**RNA binding motif single stranded interacting protein 2 (RBMS2) in Gallus gallus**

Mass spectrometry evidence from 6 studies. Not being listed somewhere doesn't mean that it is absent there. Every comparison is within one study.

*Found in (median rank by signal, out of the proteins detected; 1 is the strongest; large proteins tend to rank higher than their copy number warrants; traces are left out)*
- embryonic fibroblasts; no. 950 of 2300 (1 study)
- midbrain; no. 2000 of 5800 (1 study)
- bursa of Fabricius (Gallus gallus with Reticuloendotheliosis virus); no. 2300 of 5600 (1 study)
- brain; no. 2500 of 6300 (1 study)
- DT40 cells; no. 3600 of 6100 (1 study)

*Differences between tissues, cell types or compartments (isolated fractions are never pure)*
- migrasomes (trypsin) vs cell body — Gallus gallus embryo cells — 1.4x lower (n=2)